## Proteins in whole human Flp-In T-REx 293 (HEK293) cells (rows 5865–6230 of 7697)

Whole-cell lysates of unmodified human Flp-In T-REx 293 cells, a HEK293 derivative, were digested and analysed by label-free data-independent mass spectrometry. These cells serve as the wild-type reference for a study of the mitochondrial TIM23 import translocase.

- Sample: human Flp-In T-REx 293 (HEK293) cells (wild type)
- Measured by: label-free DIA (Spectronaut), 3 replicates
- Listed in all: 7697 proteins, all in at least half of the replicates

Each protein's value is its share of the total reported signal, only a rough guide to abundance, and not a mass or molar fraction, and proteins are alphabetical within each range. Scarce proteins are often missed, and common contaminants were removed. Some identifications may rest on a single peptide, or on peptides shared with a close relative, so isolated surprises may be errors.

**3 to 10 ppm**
symbol,name
ACAD8,"Isobutyryl-CoA dehydrogenase, mitochondrial"
ACADS,"Short-chain specific acyl-CoA dehydrogenase, mitochondrial"
ADAM17,Disintegrin and metalloproteinase domain-containing protein 17
AHR,Aryl hydrocarbon receptor
ALG14,UDP-N-acetylglucosamine transferase subunit ALG14
ALKBH1,Nucleic acid dioxygenase ALKBH1
ANKRD11,Ankyrin repeat domain-containing protein 11
ANKRD13C,Ankyrin repeat domain-containing protein 13C
AP1S3,AP-1 complex subunit sigma-3
APPBP2,Amyloid protein-binding protein 2
ARHGAP19,Rho GTPase-activating protein 19
ARHGEF26,Rho guanine nucleotide exchange factor 26
ARMC5,Armadillo repeat-containing protein 5
ASL,Argininosuccinate lyase
ASMTL,Probable bifunctional dTTP/UTP pyrophosphatase/methyltransferase protein
ATG4A,Cysteine protease ATG4A
ATP1A3,Sodium/potassium-transporting ATPase subunit alpha-3
ATPSCKMT,ATP synthase subunit C lysine N-methyltransferase
B4GALT7,"Beta-1,4-galactosyltransferase 7"
BCAP29,B-cell receptor-associated protein 29
BCAR1,Breast cancer anti-estrogen resistance protein 1
BICD1,Protein bicaudal D homolog 1
BLOC1S1,Biogenesis of lysosome-related organelles complex 1 subunit 1
BLOC1S2,Biogenesis of lysosome-related organelles complex 1 subunit 2
BLOC1S4,Biogenesis of lysosome-related organelles complex 1 subunit 4
BRWD1,Bromodomain and WD repeat-containing protein 1
BTBD1,BTB/POZ domain-containing protein 1
BTN2A1,Butyrophilin subfamily 2 member A1
BTRC,F-box/WD repeat-containing protein 1A
C1orf122,Uncharacterized protein C1orf122
C1orf43,Protein C1orf43
C5orf22,UPF0489 protein C5orf22
CACHD1,VWFA and cache domain-containing protein 1
CADPS2,Calcium-dependent secretion activator 2
CAMKMT,Calmodulin-lysine N-methyltransferase
CBR4,3-oxoacyl-[acyl-carrier-protein] reductase
CCDC71L,Coiled-coil domain-containing protein 71L
CCND2,G1/S-specific cyclin-D2
CD59,CD59 glycoprotein
CDIN1,CDAN1-interacting nuclease 1
CDK17,Cyclin-dependent kinase 17
CDK2AP1,Cyclin-dependent kinase 2-associated protein 1
CEMIP2,Cell surface hyaluronidase CEMIP2
CENPS,Centromere protein S
CHMP2B,Charged multivesicular body protein 2b
CINP,Cyclin-dependent kinase 2-interacting protein
CLDND1,Claudin domain-containing protein 1
CNNM2,Metal transporter CNNM2
CNTN1,Contactin-1
COMMD7,COMM domain-containing protein 7
CPT1A,"Carnitine O-palmitoyltransferase 1, liver isoform"
CRTC1,CREB-regulated transcription coactivator 1
CRYBG3,Very large A-kinase anchor protein
CRYL1,Lambda-crystallin homolog
CTDSP1,Carboxy-terminal domain RNA polymerase II polypeptide A small phosphatase 1
CYBC1,Cytochrome b-245 chaperone 1
DCAF6,DDB1- and CUL4-associated factor 6
DCP1B,mRNA-decapping enzyme 1B
DENND11,DENN domain-containing protein 11
DENND4B,DENN domain-containing protein 4B
DENND5B,DENN domain-containing protein 5B
DEPDC7,DEP domain-containing protein 7
DHDDS,Dehydrodolichyl diphosphate synthase complex subunit DHDDS
DHRS11,Dehydrogenase/reductase SDR family member 11
DIP2C,Disco-interacting protein 2 homolog C
DNLZ,DNL-type zinc finger protein
DNMT3A,DNA (cytosine-5)-methyltransferase 3A
DNMT3B,DNA (cytosine-5)-methyltransferase 3B
DPH7,Diphthine methyltransferase
EEF1AKMT1,EEF1A lysine methyltransferase 1
ELP5,Elongator complex protein 5
EMP3,Epithelial membrane protein 3
EPHA3,Ephrin type-A receptor 3
EPHA4,Ephrin type-A receptor 4
ERCC5,DNA excision repair protein ERCC-5
EXO1,Exonuclease 1
EXT1,Exostosin-1
FAM171A1,Protein FAM171A1
FAM177A1,Protein FAM177A1
FAM83H,Protein FAM83H
FAR2,Fatty acyl-CoA reductase 2
FASTKD1,"FAST kinase domain-containing protein 1, mitochondrial"
FBLN1,Fibulin-1
FBXL19,F-box/LRR-repeat protein 19
FBXL3,F-box/LRR-repeat protein 3
FBXO45,F-box/SPRY domain-containing protein 1
FDX2,"Ferredoxin-2, mitochondrial"
FGF2,Fibroblast growth factor 2
FGFR2,Fibroblast growth factor receptor 2
FLVCR1,Choline/ethanolamine transporter FLVCR1
FRRS1,Ferric-chelate reductase 1
GABPB1,GA-binding protein subunit beta-1
GALNS,N-acetylgalactosamine-6-sulfatase
GDAP1,Ganglioside-induced differentiation-associated protein 1
GDAP2,Ganglioside-induced differentiation-associated protein 2
GFER,FAD-linked sulfhydryl oxidase ALR
GLIPR2,Golgi-associated plant pathogenesis-related protein 1
GLMP,Glycosylated lysosomal membrane protein
GM2A,Ganglioside GM2 activator
GMEB1,Glucocorticoid modulatory element-binding protein 1
GNAZ,Guanine nucleotide-binding protein G(z) subunit alpha
GPBP1,Vasculin
GSTA4,Glutathione S-transferase A4
GTF3A,Transcription factor IIIA
GTF3C6,General transcription factor 3C polypeptide 6
GUCY1B1,Guanylate cyclase soluble subunit beta-1
HABP4,Intracellular hyaluronan-binding protein 4
HDAC8,Histone deacetylase 8
HDHD3,Haloacid dehalogenase-like hydrolase domain-containing protein 3
HLA-DRB1,"HLA class II histocompatibility antigen, DRB1 beta chain"
HLA-F,"HLA class I histocompatibility antigen, alpha chain F"
HMG20B,SWI/SNF-related matrix-associated actin-dependent regulator of chromatin subfamily E member 1-related
HMGN5,High mobility group nucleosome-binding domain-containing protein 5
HOXA11,Homeobox protein Hox-A11
HRAS,GTPase HRas
HSD17B8,(3R)-3-hydroxyacyl-CoA dehydrogenase
HUS1,Checkpoint protein HUS1
IFRD1,Interferon-related developmental regulator 1
IFT140,Intraflagellar transport protein 140 homolog
IFT57,Intraflagellar transport protein 57 homolog
IGSF3,Immunoglobulin superfamily member 3
ING3,Inhibitor of growth protein 3
INO80E,INO80 complex subunit E
INSR,Insulin receptor
ITPRIP,"Inositol 1,4,5-trisphosphate receptor-interacting protein"
JUN,Transcription factor Jun
KAT14,Cysteine-rich protein 2-binding protein
KATNAL1,Katanin p60 ATPase-containing subunit A-like 1
KBTBD4,Kelch repeat and BTB domain-containing protein 4
KDELR3,ER lumen protein-retaining receptor 3
KDM5B,Lysine-specific demethylase 5B
KIAA1143,Uncharacterized protein KIAA1143
KIAA1191,Putative monooxygenase p33MONOX
KIF5A,Kinesin heavy chain isoform 5A
KPTN,KICSTOR complex protein kaptin
L1RE1,LINE-1 retrotransposable element ORF1 protein
L3HYPDH,Trans-3-hydroxy-L-proline dehydratase
LAMTOR5,Ragulator complex protein LAMTOR5
LDLRAP1,Low density lipoprotein receptor adapter protein 1
LIMD2,LIM domain-containing protein 2
LONRF2,LON peptidase N-terminal domain and RING finger protein 2
LPCAT4,Lysophospholipid acyltransferase LPCAT4
LPGAT1,Acyl-CoA:lysophosphatidylglycerol acyltransferase 1
LRIG3,Leucine-rich repeats and immunoglobulin-like domains protein 3
LTO1,Protein LTO1 homolog
MAGI1,"Membrane-associated guanylate kinase, WW and PDZ domain-containing protein 1"
MAN1A2,"Mannosyl-oligosaccharide 1,2-alpha-mannosidase IB"
MAN2A2,Alpha-mannosidase 2x
MANBA,Beta-mannosidase
MAP3K3,Mitogen-activated protein kinase kinase kinase 3
MAP3K5,Mitogen-activated protein kinase kinase kinase 5
MASTL,Serine/threonine-protein kinase greatwall
MBTD1,MBT domain-containing protein 1
MCUR1,Mitochondrial calcium uniporter regulator 1
MED13,Mediator of RNA polymerase II transcription subunit 13
MEF2A,Myocyte-specific enhancer factor 2A
MEIS2,Homeobox protein Meis2
METTL25,Probable methyltransferase-like protein 25
MFHAS1,Malignant fibrous histiocytoma-amplified sequence 1
MFSD1,Lysosomal dipeptide transporter MFSD1
MIGA1,Mitoguardin 1
MITD1,MIT domain-containing protein 1
MLX,Max-like protein X
MOB3A,MOB kinase activator 3A
MPZL2,Myelin protein zero-like protein 2
MT-ATP8,ATP synthase F(0) complex subunit 8
MTIF2,"Translation initiation factor IF-2, mitochondrial"
MTMR3,"Phosphatidylinositol-3,5-bisphosphate 3-phosphatase MTMR3"
MYC,Myc proto-oncogene protein
MYH8,Myosin-8
MYL1,"Myosin light chain 1/3, skeletal muscle isoform"
MYO19,Unconventional myosin-XIX
MYO9A,Unconventional myosin-IXa
NCS1,Neuronal calcium sensor 1
NFAT5,Nuclear factor of activated T-cells 5
NHLRC3,NHL repeat-containing protein 3
NID1,Nidogen-1
NKTR,NK-tumor recognition protein
NLRX1,NLR family member X1
NME6,Nucleoside diphosphate kinase 6
NOS1AP,Carboxyl-terminal PDZ ligand of neuronal nitric oxide synthase protein
NOTCH2,Neurogenic locus notch homolog protein 2
NR2C1,Nuclear receptor subfamily 2 group C member 1
NRP2,Neuropilin-2
OMA1,"Metalloendopeptidase OMA1, mitochondrial"
OTUB2,Ubiquitin thioesterase OTUB2
OTUD7B,OTU domain-containing protein 7B
OXNAD1,Oxidoreductase NAD-binding domain-containing protein 1
OXSM,"3-oxoacyl-[acyl-carrier-protein] synthase, mitochondrial"
PALM2AKAP2,PALM2-AKAP2 fusion protein
PAN3,PAN2-PAN3 deadenylation complex subunit PAN3
PAQR4,Progestin and adipoQ receptor family member 4
PATJ,InaD-like protein
PDE5A,"cGMP-specific 3',5'-cyclic phosphodiesterase"
PDPR,"Pyruvate dehydrogenase phosphatase regulatory subunit, mitochondrial"
PECR,Peroxisomal trans-2-enoyl-CoA reductase
PET100,"Protein PET100 homolog, mitochondrial"
PEX12,Peroxisome assembly protein 12
PEX13,Peroxisomal membrane protein PEX13
PEX26,Peroxisome assembly protein 26
PEX6,Peroxisomal ATPase PEX6
PEX7,Peroxisomal targeting signal 2 receptor
PGAP4,GPI-N-acetylgalactosamine transferase PGAP4
PHLDA3,Pleckstrin homology-like domain family A member 3
PIAS1,E3 SUMO-protein ligase PIAS1
PIGM,"GPI alpha-1,4-mannosyltransferase I, catalytic subunit"
PIGN,GPI ethanolamine phosphate transferase 1
PIGX,"GPI alpha-1,4-mannosyltransferase I, stabilizing subunit"
PIK3CB,"Phosphatidylinositol 4,5-bisphosphate 3-kinase catalytic subunit beta isoform"
PIK3R2,Phosphatidylinositol 3-kinase regulatory subunit beta
PIP4P2,"Type 2 phosphatidylinositol 4,5-bisphosphate 4-phosphatase"
PJA1,E3 ubiquitin-protein ligase Praja-1
PKNOX1,Homeobox protein PKNOX1
PLCD3,"1-phosphatidylinositol 4,5-bisphosphate phosphodiesterase delta-3"
PMS1,PMS1 protein homolog 1
PNPLA8,Calcium-independent phospholipase A2-gamma
POC1A,POC1 centriolar protein homolog A
POLR2J,DNA-directed RNA polymerase II subunit RPB11-a
POMT1,Protein O-mannosyl-transferase 1
PPP1R11,E3 ubiquitin-protein ligase PPP1R11
PPP1R13L,RelA-associated inhibitor
PPP2R3C,Serine/threonine-protein phosphatase 2A regulatory subunit B'' subunit gamma
PPP6R2,Serine/threonine-protein phosphatase 6 regulatory subunit 2
PRELID3B,PRELI domain containing protein 3B
PRKCQ,Protein kinase C theta type
PROSER1,Proline and serine-rich protein 1
PSRC1,Proline/serine-rich coiled-coil protein 1
QSER1,Glutamine and serine-rich protein 1
R3HDM1,R3H domain-containing protein 1
RAB33B,Ras-related protein Rab-33B
RAD17,Cell cycle checkpoint protein RAD17
RALGPS2,Ras-specific guanine nucleotide-releasing factor RalGPS2
RAPGEF1,Rap guanine nucleotide exchange factor 1
RAPH1,Ras-associated and pleckstrin homology domains-containing protein 1
RASA2,Ras GTPase-activating protein 2
RASSF8,Ras association domain-containing protein 8
RAVER2,Ribonucleoprotein PTB-binding 2
RB1CC1,RB1-inducible coiled-coil protein 1
RBMXL1,"RNA binding motif protein, X-linked-like-1"
RBPMS,RNA-binding protein with multiple splicing
REEP2,Receptor expression-enhancing protein 2
REL,Proto-oncogene c-Rel
RERE,Arginine-glutamic acid dipeptide repeats protein
RFTN1,Raftlin
RFX5,DNA-binding protein RFX5
RFX7,DNA-binding protein RFX7
RGP1,RAB6A-GEF complex partner protein 2
RHOB,Rho-related GTP-binding protein RhoB
RIOK3,Serine/threonine-protein kinase RIO3
RIPOR1,Rho family-interacting cell polarization regulator 1
RLF,Zinc finger protein Rlf
RMI1,RecQ-mediated genome instability protein 1
RNF181,E3 ubiquitin-protein ligase RNF181
RNF185,E3 ubiquitin-protein ligase RNF185
RNF25,E3 ubiquitin-protein ligase RNF25
RRAS2,Ras-related protein R-Ras2
S100A11,Protein S100-A11
SAP30,Histone deacetylase complex subunit SAP30
SASH1,SAM and SH3 domain-containing protein 1
SCAPER,S phase cyclin A-associated protein in the endoplasmic reticulum
SCRN2,Secernin-2
SCYL3,Protein-associating with the carboxyl-terminal domain of ezrin
SDE2,Splicing regulator SDE2
SDHAF2,"Succinate dehydrogenase assembly factor 2, mitochondrial"
SDHAF3,"Succinate dehydrogenase assembly factor 3, mitochondrial"
SERAC1,Protein SERAC1
SETD1B,Histone-lysine N-methyltransferase SETD1B
SFMBT2,Scm-like with four MBT domains protein 2
SFXN3,Sideroflexin-3
SH2B1,SH2B adapter protein 1
SH2D4A,SH2 domain-containing protein 4A
SH3BP1,SH3 domain-binding protein 1
SH3GL3,Endophilin-A3
SH3KBP1,SH3 domain-containing kinase-binding protein 1
SHQ1,Protein SHQ1 homolog
SLAIN2,SLAIN motif-containing protein 2
SLC22A5,Organic cation/carnitine transporter 2
SLC25A16,Solute carrier family 25 member 16
SLC25A25,Mitochondrial adenyl nucleotide antiporter SLC25A25
SLC25A51,Mitochondrial nicotinamide adenine dinucleotide transporter SLC25A51
SLC26A6,Solute carrier family 26 member 6
SLC35A4,SLC35A4 upstream open reading frame protein
SLC38A9,Neutral amino acid transporter 9
SLC39A1,Zinc transporter ZIP1
SLC39A11,Zinc transporter ZIP11
SLC5A3,Sodium/myo-inositol cotransporter
SLC6A9,Sodium- and chloride-dependent glycine transporter 1
SLMAP,Sarcolemmal membrane-associated protein
SMCR8,Guanine nucleotide exchange protein SMCR8
SMIM20,Small integral membrane protein 20
SNX18,Sorting nexin-18
SNX19,Sorting nexin-19
SORBS1,Sorbin and SH3 domain-containing protein 1
SPECC1,Cytospin-B
SPIRE1,Protein spire homolog 1
SPOP,Speckle-type POZ protein
STK25,Serine/threonine-protein kinase 25
STRADB,STE20-related kinase adapter protein beta
STRIP2,Striatin-interacting protein 2
STX6,Syntaxin-6
STX8,Syntaxin-8
SUPT3H,Transcription initiation protein SPT3 homolog
SUPT7L,STAGA complex 65 subunit gamma
SYNRG,Synergin gamma
TADA3,Transcriptional adapter 3
TAF8,Transcription initiation factor TFIID subunit 8
TBC1D12,TBC1 domain family member 12
TCEANC2,Transcription elongation factor A N-terminal and central domain-containing protein 2
TCF12,Transcription factor 12
TCF3,Transcription factor E2-alpha
TDRD7,Tudor domain-containing protein 7
TENT4B,Terminal nucleotidyltransferase 4B
TGDS,"dTDP-D-glucose 4,6-dehydratase"
TGFBR1,TGF-beta receptor type-1
TGFBRAP1,Transforming growth factor-beta receptor-associated protein 1
THAP12,52 kDa repressor of the inhibitor of the protein kinase
TIMP1,Metalloproteinase inhibitor 1
TLE5,TLE family member 5
TLK1,Serine/threonine-protein kinase tousled-like 1
TM7SF3,Transmembrane 7 superfamily member 3
TMEM120B,Transmembrane protein 120B
TMEM128,Transmembrane protein 128
TMEM167B,Protein kish-B
TMEM181,Transmembrane protein 181
TMEM50A,Transmembrane protein 50A
TMEM63A,Mechanosensitive cation channel TMEM63A
TMEM69,Transmembrane protein 69
TMOD1,Tropomodulin-1
TNRC6B,Trinucleotide repeat-containing gene 6B protein
TOM1L2,TOM1-like protein 2
TRIM2,Tripartite motif-containing protein 2
TRIM5,Tripartite motif-containing protein 5
TUSC2,Tumor suppressor candidate 2
UBN2,Ubinuclein-2
UBTD2,Ubiquitin domain-containing protein 2
UBXN8,UBX domain-containing protein 8
UNC13B,Protein unc-13 homolog B
USP54,Ubiquitin carboxyl-terminal hydrolase 54
UST,Uronyl 2-sulfotransferase
UVRAG,UV radiation resistance-associated gene protein
VEZT,Vezatin
VPS37A,Vacuolar protein sorting-associated protein 37A
VPS41,Vacuolar protein sorting-associated protein 41 homolog
VTI1A,Vesicle transport through interaction with t-SNAREs homolog 1A
WARS2,"Tryptophan--tRNA ligase, mitochondrial"
WASF1,Actin-binding protein WASF1
WDR17,WD repeat-containing protein 17
WDR19,WD repeat-containing protein 19
WDR81,WD repeat-containing protein 81
WWOX,WW domain-containing oxidoreductase
XYLB,Xylulose kinase
XYLT2,Xylosyltransferase 2
ZBTB11,Zinc finger and BTB domain-containing protein 11
ZBTB7A,Zinc finger and BTB domain-containing protein 7A
ZDHHC13,Palmitoyltransferase ZDHHC13
ZFP91,E3 ubiquitin-protein ligase ZFP91
ZNF224,Zinc finger protein 224
ZNF277,Zinc finger protein 277
ZNF324,Zinc finger protein 324A
ZNF460,Zinc finger protein 460
ZNF507,Zinc finger protein 507
ZNF511,Zinc finger protein 511
ZNF516,Zinc finger protein 516
ZNF589,Zinc finger protein 589
ZNF703,Zinc finger protein 703
ZNF770,Zinc finger protein 770